# purA, Adenylosuccinate synthetase in Bacillus subtilis

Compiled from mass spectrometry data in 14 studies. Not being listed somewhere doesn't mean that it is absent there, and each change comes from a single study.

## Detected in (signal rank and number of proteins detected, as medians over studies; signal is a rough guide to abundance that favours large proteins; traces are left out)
pellicle biofilm: no. 73 of 2500 (1 study)
spores and germinating cells: no. 150 of 1500 (1 study)
spores: no. 200 of 1500 (2 studies, 110 to 280)
cultured cells: no. 310 of 1600 (9 studies, middle half 150 to 380)

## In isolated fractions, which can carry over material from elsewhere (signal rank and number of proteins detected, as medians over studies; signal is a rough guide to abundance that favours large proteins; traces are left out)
cultured cells, cytosol: no. 140 of 1100 (1 study)
cultured cells, soluble fraction: no. 180 of 1700 (1 study)

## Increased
transition phase vs late exponential phase, ymcA deletion — Bacillus subtilis 168 cells grown in LB — 2.2-fold (n=4)
transition phase vs late exponential phase, (p)ppGpp0 ymcA double mutant — Bacillus subtilis 168 cells grown in LB — 1.6-fold (n=4)

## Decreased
3% ethanol (60 min) vs untreated, in stressosome deletion strain — Bacillus subtilis PY79 cells with clean deletion of rsbRA-rsbS and all other stressosome components — 1.7-fold (n=3)
3% ethanol (60 min) vs untreated, in rsbRA/rsbS stop-codon strain — Bacillus subtilis PY79 cells with stop codons in rsbRA and rsbS and deletion of other stressosome components — 1.5-fold (n=3)
ymcA deletion vs wild type, before heat shock — Bacillus subtilis cultures grown in LB medium at 37 °C — 1.8-fold (n=3)
ymcA deletion vs wild type, late exponential phase — Bacillus subtilis 168 cells grown in LB — 2.1-fold (n=4)
ymcA deletion vs (p)ppGpp0 parent, late exponential phase — Bacillus subtilis 168 cells grown in LB — 3.4-fold (n=4)